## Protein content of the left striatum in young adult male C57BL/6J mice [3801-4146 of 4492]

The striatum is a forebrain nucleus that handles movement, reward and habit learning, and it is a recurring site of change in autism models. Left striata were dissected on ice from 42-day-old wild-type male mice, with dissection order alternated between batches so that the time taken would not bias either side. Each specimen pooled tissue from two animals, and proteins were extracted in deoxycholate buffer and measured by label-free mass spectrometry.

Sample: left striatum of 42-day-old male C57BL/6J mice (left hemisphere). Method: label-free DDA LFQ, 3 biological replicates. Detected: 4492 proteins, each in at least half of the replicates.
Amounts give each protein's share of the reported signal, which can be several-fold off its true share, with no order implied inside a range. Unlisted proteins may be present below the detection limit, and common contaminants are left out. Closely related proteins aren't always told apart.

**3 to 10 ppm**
- Aacs – Acetoacetyl-CoA synthetase
- Abcb9 – ABC-type oligopeptide transporter ABCB9
- Abhd17c – Alpha/beta hydrolase domain-containing protein 17C
- Abhd4 – (Lyso)-N-acylphosphatidylethanolamine lipase
- Adgrb2 – Adhesion G protein-coupled receptor B2
- Afg1l – AFG1-like ATPase
- Aftph – Aftiphilin
- Aifm3 – Apoptosis-inducing factor 3
- Ajap1 – Adherens junction-associated protein 1
- Akap8l – A-kinase anchor protein 8-like
- Akt1s1 – Proline-rich AKT1 substrate 1
- Akt2 – RAC-beta serine/threonine-protein kinase
- Aldh1a7 – Aldehyde dehydrogenase, cytosolic 1
- Alg1 – Chitobiosyldiphosphodolichol beta-mannosyltransferase
- Ankh – Mineralization regulator ANKH
- Ankrd17 – Ankyrin repeat domain-containing protein 17
- Ankrd46 – Ankyrin repeat domain-containing protein 46
- Ap3m1 – AP-3 complex subunit mu-1
- Apba2 – Amyloid-beta A4 precursor protein-binding family A member 2
- Apip – Methylthioribulose-1-phosphate dehydratase
- Ark2n – Protein ARK2N
- Arl2 – ADP-ribosylation factor-like protein 2
- Arl8b – ADP-ribosylation factor-like protein 8B
- Armh3 – Armadillo-like helical domain-containing protein 3
- Asph – Aspartyl/asparaginyl beta-hydroxylase
- Atg13 – Autophagy-related protein 13
- Bcap29 – B-cell receptor-associated protein 29
- Bin2 – Bridging integrator 2
- Borcs7 – BLOC-1-related complex subunit 7
- C1qb – Complement C1q subcomponent subunit B
- C1qc – Complement C1q subcomponent subunit C
- C3 – Complement C3
- Ca10 – Carbonic anhydrase-related protein 10
- Ca4 – Carbonic anhydrase 4
- Carmil1 – F-actin-uncapping protein LRRC16A
- Ccdc85c – Coiled-coil domain-containing protein 85C
- Cd34 – Hematopoietic progenitor cell antigen CD34
- Cd44 – Uncharacterized protein
- Cdk16 – Cyclin-dependent kinase 16
- Cdk19 – Cyclin-dependent kinase 19
- Ces1c – Carboxylesterase 1C
- Cherp – Calcium homeostasis endoplasmic reticulum protein
- Clcn3 – H(+)/Cl(-) exchange transporter 3
- Cnnm2 – Metal transporter CNNM2
- Cnot3 – CCR4-NOT transcription complex subunit 3
- Cnpy3 – Protein canopy homolog 3
- Cntnap4 – Contactin-associated protein-like 4
- Cntnap5a – Contactin-associated protein like 5-1
- Cog5 – Conserved oligomeric Golgi complex subunit 5
- Cog7 – Conserved oligomeric Golgi complex subunit 7
- Commd1 – COMM domain-containing protein 1
- Commd3 – COMM domain-containing protein 3
- Copz1 – Coatomer subunit zeta-1
- Coq3 – Ubiquinone biosynthesis O-methyltransferase, mitochondrial
- Cox15 – Heme A synthase COX15
- Cox17 – Cytochrome c oxidase copper chaperone
- Cpd – Carboxypeptidase D
- Cpeb3 – Cytoplasmic polyadenylation element-binding protein 3
- Cpne9 – Copine-9
- Crtac1 – Cartilage acidic protein 1
- Cryzl2 – Quinone oxidoreductase-like protein 2
- Csmd1 – CUB and sushi domain-containing protein 1
- Ctdp1 – RNA polymerase II subunit A C-terminal domain phosphatase
- Cuedc2 – CUE domain-containing protein 2
- Cyth1 – Cytohesin-1
- Dad1 – Dolichyl-diphosphooligosaccharide--protein glycosyltransferase subunit DAD1
- Dars2 – Aspartate--tRNA ligase, mitochondrial
- Dcakd – Dephospho-CoA kinase domain-containing protein
- Degs1 – Sphingolipid delta(4)-desaturase DES1
- Dennd10 – DENN domain-containing protein 10
- Derl1 – Derlin-1
- Dnajc19 – Mitochondrial import inner membrane translocase subunit TIM14
- Dpp7 – Dipeptidyl peptidase 2
- Drg1 – Developmentally-regulated GTP-binding protein 1
- Dtd2 – D-aminoacyl-tRNA deacylase 2
- Dtnb – Dystrobrevin beta
- Dus3l – tRNA-dihydrouridine(47) synthase [NAD(P)(+)]-like
- Eif4e2 – Eukaryotic translation initiation factor 4E type 2
- Eif5a2 – Eukaryotic translation initiation factor 5A-2
- Elp2 – Elongator complex protein 2
- Elp4 – Elongator complex protein 4
- Enpep – Glutamyl aminopeptidase
- Enpp4 – Bis(5'-adenosyl)-triphosphatase enpp4
- Entpd1 – Ectonucleoside triphosphate diphosphohydrolase 1
- Epb4.1l1 – Band 4.1-like protein 1
- Epha7 – Ephrin type-A receptor 7
- Fam120c – Constitutive coactivator of PPAR-gamma-like protein 2
- Fam151b – Protein FAM151B
- Fam163b – Protein FAM163B
- Fam234a – Protein FAM234A
- Fam234b – Protein FAM234B
- Fbxl18 – Uncharacterized protein
- Fcho1 – F-BAR domain only protein 1
- Ferry3 – FERRY endosomal RAB5 effector complex subunit 3
- Fkbp1b – Peptidyl-prolyl cis-trans isomerase FKBP1B
- Foxk1 – Forkhead box protein K1
- Foxo1 – Forkhead box protein O1
- Gab1 – GRB2-associated-binding protein 1
- Gabra2 – Gamma-aminobutyric acid receptor subunit alpha-2
- Gabrd – Gamma-aminobutyric acid receptor subunit delta
- Gatm – Glycine amidinotransferase, mitochondrial
- Gfod1 – Glucose-fructose oxidoreductase domain-containing protein 1
- Ghitm – Growth hormone-inducible transmembrane protein
- Gjc3 – Gap junction gamma-3 protein
- Golga4 – Golgin subfamily A member 4
- Gopc – Golgi-associated PDZ and coiled-coil motif-containing protein
- Gosr1 – Golgi SNAP receptor complex member 1
- Grik3 – Glutamate receptor ionotropic, kainate 3
- Grip1 – Glutamate receptor-interacting protein 1
- Gsg1l – Germ cell-specific gene 1-like protein
- Gys1 – Glycogen [starch] synthase, muscle
- H1-2 – Histone H1.2
- Hdac4 – Histone deacetylase 4
- Hdhd5 – Haloacid dehalogenase-like hydrolase domain-containing 5
- Higd1a – HIG1 domain family member 1A, mitochondrial
- Hikeshi – Protein Hikeshi
- Hlcs – Biotin--protein ligase
- Hmga1 – High mobility group protein HMG-I/HMG-Y
- Hmgb2 – High mobility group protein B2
- Ik – Protein Red
- Il1rapl1 – Interleukin-1 receptor accessory protein-like 1
- Ints3 – Integrator complex subunit 3
- Ip6k1 – Inositol hexakisphosphate kinase 1
- Iqcb1 – IQ calmodulin-binding motif-containing protein 1
- Itch – E3 ubiquitin-protein ligase Itchy
- Jam2 – Junctional adhesion molecule B
- Kcnk1 – Potassium channel subfamily K member 1
- Kiaa0319l – Dyslexia-associated protein KIAA0319-like protein
- Kif1b – Kinesin-like protein KIF1B
- Ksr2 – Kinase suppressor of Ras 2
- Lama2 – Laminin subunit alpha-2
- Lclat1 – Lysocardiolipin acyltransferase 1
- Ldah – Lipid droplet-associated hydrolase
- Ldhd – Probable D-lactate dehydrogenase, mitochondrial
- Lemd3 – Inner nuclear membrane protein Man1
- Lims1 – LIM and senescent cell antigen-like-containing domain protein 1
- Lnpep – Leucyl-cystinyl aminopeptidase
- Lpp – Lipoma-preferred partner homolog
- Lrfn4 – Leucine-rich repeat and fibronectin type-III domain-containing protein 4
- Lrrc20 – Leucine-rich repeat-containing protein 20
- Lrrc4c – Leucine-rich repeat-containing protein 4C
- Lrrc8c – Volume-regulated anion channel subunit LRRC8C
- Lsm14a – Protein LSM14 homolog A
- Lsm4 – U6 snRNA-associated Sm-like protein LSm4
- Lsm8 – U6 snRNA-associated Sm-like protein LSm8
- Luc7l – Putative RNA-binding protein Luc7-like 1
- Luzp1 – Leucine zipper protein 1
- Ly6e – Lymphocyte antigen 6E
- Lypd1 – Ly6/PLAUR domain-containing protein 1
- Lyst – Lysosomal-trafficking regulator
- Map2k7 – Dual specificity mitogen-activated protein kinase kinase 7
- Map4k4 – Mitogen-activated protein kinase kinase kinase kinase 4
- Mb21d2 – Nucleotidyltransferase MB21D2
- Mctp1 – Multiple C2 and transmembrane domain-containing protein 1
- Meak7 – MTOR-associated protein MEAK7
- Mef2d – Myocyte-specific enhancer factor 2D
- Meis2 – Homeobox protein Meis2
- Mertk – Tyrosine-protein kinase Mer
- Mia3 – Transport and Golgi organization protein 1 homolog
- Miga1 – Mitoguardin 1
- Miga2 – Mitoguardin 2
- Minpp1 – Multiple inositol polyphosphate phosphatase 1
- Mrpl27 – Large ribosomal subunit protein bL27m
- Mrpl32 – Large ribosomal subunit protein bL32m
- Mrpl41 – Large ribosomal subunit protein mL41
- Mrpl44 – Large ribosomal subunit protein mL44
- Mrpl49 – Large ribosomal subunit protein mL49
- Mrpl54 – Large ribosomal subunit protein mL54
- Mrps28 – Small ribosomal subunit protein bS1m
- Mrps33 – Small ribosomal subunit protein mS33
- Msi2 – RNA-binding protein Musashi homolog 2
- Msto1 – Protein misato homolog 1
- Mta2 – Metastasis-associated protein MTA2
- Mtatp6 – ATP synthase F(0) complex subunit a
- Mtmr12 – Myotubularin-related protein 12
- Mto1 – 5-taurinomethyluridine-[tRNA] synthase subunit MTO1, mitochondrial
- Mtrex – Exosome RNA helicase MTR4
- Mycbp2 – E3 ubiquitin-protein ligase MYCBP2
- Mydgf – Myeloid-derived growth factor
- Mylk – Myosin light chain kinase, smooth muscle
- Naa20 – N-alpha-acetyltransferase 20
- Naa25 – N-alpha-acetyltransferase 25, NatB auxiliary subunit
- Naa50 – N-alpha-acetyltransferase 50
- Naga – Alpha-N-acetylgalactosaminidase
- Nap1l5 – Nucleosome assembly protein 1-like 5
- Naprt – Nicotinate phosphoribosyltransferase
- Ndufaf1 – Complex I intermediate-associated protein 30, mitochondrial
- Nenf – Neudesin
- Niban2 – Protein Niban 2
- Nmnat3 – Nicotinamide/nicotinic acid mononucleotide adenylyltransferase 3
- Nova1 – RNA-binding protein Nova-1
- Nudcd2 – NudC domain-containing protein 2
- Nudt16 – U8 snoRNA-decapping enzyme
- Nufip2 – FMR1-interacting protein NUFIP2
- Nup155 – Nuclear pore complex protein Nup155
- Nup54 – Nuclear pore complex protein Nup54
- Nup58 – Nucleoporin p58/p45
- Osbpl9 – Oxysterol-binding protein-related protein 9
- P4htm – Transmembrane prolyl 4-hydroxylase
- Pam – Peptidyl-glycine alpha-amidating monooxygenase
- Pank2 – Pantothenate kinase 2, mitochondrial
- Paox – Peroxisomal N(1)-acetyl-spermine/spermidine oxidase
- Pcmtd1 – Protein-L-isoaspartate O-methyltransferase domain-containing protein 1
- Pcna – Proliferating cell nuclear antigen
- Pdyn – Proenkephalin-B
- Pgm2 – Phosphopentomutase
- Phkb – Phosphorylase b kinase regulatory subunit beta
- Phlpp1 – PH domain leucine-rich repeat-containing protein phosphatase 1
- Phospho1 – Phosphoethanolamine/phosphocholine phosphatase
- Pigt – GPI-anchor transamidase component PIGT
- Pik3r2 – Phosphatidylinositol 3-kinase regulatory subunit beta
- Pikfyve – 1-phosphatidylinositol 3-phosphate 5-kinase
- Pitpnm3 – Membrane-associated phosphatidylinositol transfer protein 3
- Pkn1 – Serine/threonine-protein kinase N1
- Plpp6 – Polyisoprenoid diphosphate/phosphate phosphohydrolase PLPP6
- Plppr1 – Phospholipid phosphatase-related protein type 1
- Plxnc1 – Plexin-C1
- Pnkd – Probable thioesterase PNKD
- Polr2a – DNA-directed RNA polymerase II subunit RPB1
- Polr2b – DNA-directed RNA polymerase II subunit RPB2
- Polr2h – DNA-directed RNA polymerases I, II, and III subunit RPABC3
- Ppp1r14b – Protein phosphatase 1 regulatory subunit 14B
- Prkci – Protein kinase C iota type
- Prpf4 – U4/U6 small nuclear ribonucleoprotein Prp4
- Psme3 – Proteasome activator complex subunit 3
- Ptbp3 – Polypyrimidine tract-binding protein 3
- Ptgfrn – Prostaglandin F2 receptor negative regulator
- Pygl – Glycogen phosphorylase, liver form
- Q9D7E4 – UPF0449 protein C19orf25 homolog
- Q9D9H8 – Mitochondrial protein C2orf69 homolog
- Qrich1 – Transcriptional regulator QRICH1
- Rabgap1l – Rab GTPase-activating protein 1-like
- Rabggtb – Geranylgeranyl transferase type-2 subunit beta
- Ranbp10 – Ran-binding protein 10
- Ranbp6 – Ran-binding protein 6
- Rasgrp1 – RAS guanyl-releasing protein 1
- Raver1 – Ribonucleoprotein PTB-binding 1
- Rbsn – Rabenosyn-5
- Rdh11 – Retinol dehydrogenase 11
- Retreg2 – Reticulophagy regulator 2
- Retreg3 – Reticulophagy regulator 3
- Ripor2 – Rho family-interacting cell polarization regulator 2
- Rnf11 – RING finger protein 11
- Rnf123 – E3 ubiquitin-protein ligase RNF123
- Rnf7 – RING-box protein 2
- Rprd1a – Regulation of nuclear pre-mRNA domain-containing protein 1A
- Rps6ka3 – Ribosomal protein S6 kinase alpha-3
- Rps6ka4 – Ribosomal protein S6 kinase alpha-4
- Rras – Ras-related protein R-Ras
- Rtn4r – Reticulon-4 receptor
- Rtn4rl2 – Reticulon-4 receptor-like 2
- Rundc3b – RUN domain-containing protein 3B
- Samhd1 – Deoxynucleoside triphosphate triphosphohydrolase SAMHD1
- Sbf2 – Myotubularin-related protein 13
- Scn1a – Sodium channel protein type 1 subunit alpha
- Scn3b – Sodium channel regulatory subunit beta-3
- Sco2 – Protein SCO2 homolog, mitochondrial
- Sdc4 – Syndecan-4
- Sdhd – Succinate dehydrogenase [ubiquinone] cytochrome b small subunit, mitochondrial
- Sdk2 – Protein sidekick-2
- Sec14l1 – SEC14-like protein 1
- Sec62 – Translocation protein SEC62
- Selenof – Selenoprotein F
- Sephs2 – Selenide, water dikinase 2
- Sez6l – Seizure 6-like protein
- Sf3b6 – Splicing factor 3B subunit 6
- Sgpl1 – Sphingosine-1-phosphate lyase 1
- Shf – SH2 domain-containing adapter protein F
- Skic2 – Superkiller complex protein 2
- Slc24a4 – Sodium/potassium/calcium exchanger 4
- Slc25a24 – Mitochondrial adenyl nucleotide antiporter SLC25A24
- Slc26a6 – Solute carrier family 26 member 6
- Slc39a6 – Zinc transporter ZIP6
- Slc4a1 – Band 3 anion transport protein
- Slc9a7 – Sodium/hydrogen exchanger 7
- Smad2/Smad3 – Mothers against decapentaplegic homolog 2
- Smarce1 – SWI/SNF-related matrix-associated actin-dependent regulator of chromatin subfamily E member 1
- Smchd1 – Structural maintenance of chromosomes flexible hinge domain-containing protein 1
- Smcr8 – Guanine nucleotide exchange protein SMCR8
- Smndc1 – Survival of motor neuron-related-splicing factor 30
- Snx16 – Sorting nexin-16
- Sorcs1 – VPS10 domain-containing receptor SorCS1
- Sparc – SPARC
- Speg – Striated muscle-specific serine/threonine-protein kinase
- Spry2 – Protein sprouty homolog 2
- Sqor – Sulfide:quinone oxidoreductase, mitochondrial
- Srp9 – Signal recognition particle 9 kDa protein
- Ss18l1 – Calcium-responsive transactivator
- Ssbp4 – Single stranded DNA binding protein 4
- Stambp – STAM-binding protein
- Stat5b – Signal transducer and activator of transcription 5B
- Strbp – Spermatid perinuclear RNA-binding protein
- Stx4 – Syntaxin-4
- Stx8 – Syntaxin-8
- Sumo1 – Small ubiquitin-related modifier 1
- Sun1 – SUN domain-containing protein 1
- Sun2 – SUN domain-containing protein 2
- Supt6h – Transcription elongation factor SPT6
- Sypl1 – Synaptophysin-like protein 1
- Tab1 – TGF-beta-activated kinase 1 and MAP3K7-binding protein 1
- Tamalin – General receptor for phosphoinositides 1-associated scaffold protein
- Tbc1d5 – TBC1 domain family member 5
- Tbc1d9b – TBC1 domain family member 9B
- Tbk1 – Serine/threonine-protein kinase TBK1
- Tbl2 – Transducin beta-like protein 2
- Tdrd7 – Tudor domain-containing protein 7
- Thoc3 – THO complex subunit 3
- Thyn1 – Thymocyte nuclear protein 1
- Tia1 – Cytotoxic granule associated RNA binding protein TIA1
- Timp2 – Metalloproteinase inhibitor 2
- Tle1 – Transducin-like enhancer protein 1
- Tmed8 – Protein TMED8
- Tmeff2 – Tomoregulin-2
- Tmem178b – Transmembrane protein 178B
- Tmem94 – Transmembrane protein 94
- Tomm7 – Mitochondrial import receptor subunit TOM7 homolog
- Tpd52l1 – Tumor protein D53
- Trappc4 – Trafficking protein particle complex subunit 4
- Tsc22d2 – TSC22 domain family protein 2
- Tspyl4 – Testis-specific Y-encoded-like protein 4
- Ttc3 – E3 ubiquitin-protein ligase TTC3
- Tubgcp2 – Gamma-tubulin complex component 2
- Tubgcp3 – Gamma-tubulin complex component 3
- Tusc3 – Dolichyl-diphosphooligosaccharide--protein glycosyltransferase subunit TUSC3
- Tut7 – Terminal uridylyltransferase 7
- Txlna – Alpha-taxilin
- Tyro3 – Tyrosine-protein kinase receptor TYRO3
- Ube2h – Ubiquitin-conjugating enzyme E2 H
- Ubl3 – Ubiquitin-like protein 3
- Uckl1 – Uridine-cytidine kinase-like 1
- Ufsp2 – Ufm1-specific protease 2
- Ulk3 – Serine/threonine-protein kinase ULK3
- Usp32 – Ubiquitin carboxyl-terminal hydrolase 32
- Vamp7 – Vesicle-associated membrane protein 7
- Vma22 – Vacuolar ATPase assembly protein VMA22
- Vps26c – Vacuolar protein sorting-associated protein 26C
- Wdr17 – WD repeat domain 17
- Wdr91 – WD repeat-containing protein 91
- Ythdf3 – YTH domain-containing family protein 3
- Yy1/Yy2 – Transcriptional repressor protein YY1
- Znf330 – Zinc finger protein 330
- Znf428 – Zinc finger protein 428
- Znfx1 – NFX1-type zinc finger-containing protein 1
- Zpr1 – Zinc finger protein ZPR1
- Zw10 – Centromere/kinetochore protein zw10 homolog
- Zwint – Outer kinetochore KNL1 complex subunit ZWINT